Title: Pumilio homology domain family member 6 (PUF6) in Saccharomyces cerevisiae

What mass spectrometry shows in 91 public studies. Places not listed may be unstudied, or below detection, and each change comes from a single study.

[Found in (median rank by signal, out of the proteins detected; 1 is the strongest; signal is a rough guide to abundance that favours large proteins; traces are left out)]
- cultured cells: #840 of 3200 (76 studies, middle half 660 to 1100)
- meiotic cells: #1800 of 2600 (1 study)

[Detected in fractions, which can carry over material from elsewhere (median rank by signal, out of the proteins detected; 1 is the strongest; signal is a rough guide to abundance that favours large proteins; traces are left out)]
- cultured cells, pellet fraction (high molecular weight complexes): #89 of 830 (1 study)
- cultured cells, carbonate-washed membranes: #190 of 2900 (1 study)
- cultured cells, crude membranes: #220 of 3500 (1 study)
- cultured cells, chromatin: #260 of 4300 (2 studies, 230 to 280)
- cultured cells, 78,000 g pellet: #270 of 2800 (1 study)
- cultured cells, ER membranes, Rtn1 immunoisolation: #250 of 1600 (1 study)
- cultured cells, 24,000 g pellet: #390 of 3400 (1 study)
- cultured cells, ribosomes: #340 of 1900 (1 study)
- cultured cells, insoluble fraction: #490 of 3000 (2 studies, 440 to 550)
- cultured cells, 12,000 g pellet: #560 of 3600 (1 study)
- cultured cells, nucleus: #540 of 3400 (2 studies, 420 to 670)
- cultured cells, 6,000 g pellet: #750 of 4000 (1 study)
- cultured cells, 1,000 g pellet: #860 of 3900 (1 study)
- cultured cells, soluble fraction: #740 of 2700 (1 study)
- cultured cells, 3,000 g pellet: #1100 of 3900 (1 study)

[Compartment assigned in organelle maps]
- nucleus: yeast cells

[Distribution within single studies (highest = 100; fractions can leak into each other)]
- fractions of cultured cells: ER membranes, Rtn1 immunoisolation 100, carbonate-washed membranes 64, crude membranes 53, whole 22
- fractions of cultured cells: 100 kDa filter retentate 100, 30 kDa filter retentate 7, 50 kDa filter retentate 7
- fractions of cultured cells: 78,000 g pellet 100, 24,000 g pellet 70, 12,000 g pellet 51, 6,000 g pellet 48, down to cytosol 23

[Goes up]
- whole-cell extracts of Saccharomyces cerevisiae cells sorted by replicative age | replicatively aged vs young cells, both under caloric restriction | 4.6x (n=3)
- Saccharomyces cerevisiae cells | 30 min recovery vs YPE growth, wild type | 1.5x (n=3)
- Saccharomyces cerevisiae cells | 2 h recovery vs YPE growth, wild type | 2x (n=3)

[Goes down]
- wild-type Saccharomyces cerevisiae cells grown in SCD medium | tunicamycin (4 h) vs untreated | 1.9x (n=4)
- Saccharomyces cerevisiae chemostat cultures at dilution rate 0.2 per hour | nitrogen limitation (C/N 30) vs carbon limitation | 1.7x (n=2)
- Saccharomyces cerevisiae chemostat cultures at dilution rate 0.2 per hour | nitrogen limitation (C/N 50) vs carbon limitation | 2x (n=2)
- Saccharomyces cerevisiae cells | 37 °C for 60 min vs 25 °C, Hsf1-depleted Msn2/4-deleted cells | 1.6x (n=3)
- Saccharomyces cerevisiae cells | Hsf1 depletion with Msn2/Msn4 deletion vs wild type, at 37 °C for 60 min | 1.5x (n=3)
- Saccharomyces cerevisiae anchor-away strain cells | 42 °C for 30 min vs 25 °C, Hsf1-depleted Msn2/4-deleted cells | 1.6x (n=3)
- whole-cell homogenate of Saccharomyces cerevisiae (strain SSY122) cells grown in SCD medium | 2 ug/ml tunicamycin (3 h) vs untreated | 1.5x (n=3)
- Saccharomyces cerevisiae cells | ethanol vs glucose as carbon source, wild type | 1.5x (n=4)

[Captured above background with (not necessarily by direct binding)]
- affinity purifications of Sgo1-6His-3Flag from Saccharomyces cerevisiae cells arrested in benomyl vs affinity purifications from Saccharomyces cerevisiae cells arrested in benomyl | Sgo1-6His-3Flag pull-down vs untagged control | 3.6x (n=3)
- TAP-tag purifications from Saccharomyces cerevisiae cells vs total protein extract of Saccharomyces cerevisiae cells | Dhh1-TAP pull-down vs total extract | 5x (n=3)
- TAP-tag purifications from Saccharomyces cerevisiae cells vs total protein extract of Saccharomyces cerevisiae cells | Pat1-TAP pull-down vs total extract | 3.9x (n=3)
- Saccharomyces cerevisiae eIF2A-TAP strain with catalytic-dead Xrn1 (D206A), grown in YPGlu medium | eIF2A-TAP pull-down vs total lysate input | 8.7x (n=6)
- anti-Myc pull-downs from Saccharomyces cerevisiae cells | Myc-tagged N-terminal deletion Stm1 pull-down vs control pull-down | quantified only in Stm1 deltaN (n=3)
- TAP pull-downs from Saccharomyces cerevisiae BY4741 cells grown in YPD | Prp43-TAP pull-down vs untagged control pull-down | 5.6x (n=4)

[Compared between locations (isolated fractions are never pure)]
- high-speed sedimentation fractions of cross-linked lysate of Saccharomyces cerevisiae cells expressing Myc-tagged Tpk3 | pellet vs supernatant fraction, unstressed | 14x higher (n=3)
- Saccharomyces cerevisiae cells expressing Elo3 bait grown in SCD complete medium | Elo3-isolated ER membranes vs whole cell lysate | 2.9x lower (n=3)
- Saccharomyces cerevisiae cells expressing Rtn1 bait grown in SCD complete medium | Rtn1-isolated ER membranes vs whole cell lysate | 3.6x lower (n=3)

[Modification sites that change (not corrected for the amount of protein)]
- S34 phosphorylation (Q04373): Saccharomyces cerevisiae cells grown in synthetic dextrose complete medium | rapamycin for 1 h vs untreated, in npr1 deletion cells | 6.4x lower (n=3)
- S34 phosphorylation (Q04373): Saccharomyces cerevisiae cells grown in SD medium | PKA inhibitor vs untreated, in exponential growth | 2.6x higher (n=3)
- S34 phosphorylation (Q04373): Saccharomyces cerevisiae cells grown in SD medium | 8 days of starvation vs exponential growth, both untreated | 2.5x lower (n=3)
- S34 phosphorylation (Q04373): Saccharomyces cerevisiae cells grown in SD medium | heat shock vs exponential growth, both untreated | 2.6x higher (n=3)
- S34 phosphorylation (Q04373): Saccharomyces cerevisiae wild-type cells grown in synthetic dextrose complete medium | nitrogen starvation vs exponential growth, wild type | 5.4x lower (n=6)
- S34 phosphorylation (Q04373): Saccharomyces cerevisiae BY4741 cells | starvation vs exponential growth | 6x lower (n=2)
- S35 phosphorylation (Q04373): Saccharomyces cerevisiae cells grown in synthetic dextrose complete medium | rapamycin for 1 h vs untreated, in npr1 deletion cells | 4.9x lower (n=3)
- S35 phosphorylation (Q04373): Saccharomyces cerevisiae cells grown in SD medium | PKA inhibitor vs untreated, in exponential growth | 2.8x higher (n=3)
- S35 phosphorylation (Q04373): Saccharomyces cerevisiae cells grown in SD medium | heat shock vs exponential growth, both untreated | 2.6x higher (n=3)
- S35 phosphorylation (Q04373): Saccharomyces cerevisiae wild-type cells grown in synthetic dextrose complete medium | nitrogen starvation vs exponential growth, wild type | 3.7x lower (n=6)
- S35 phosphorylation (Q04373): Saccharomyces cerevisiae BY4741 cells | starvation vs exponential growth | 6.4x lower (n=2)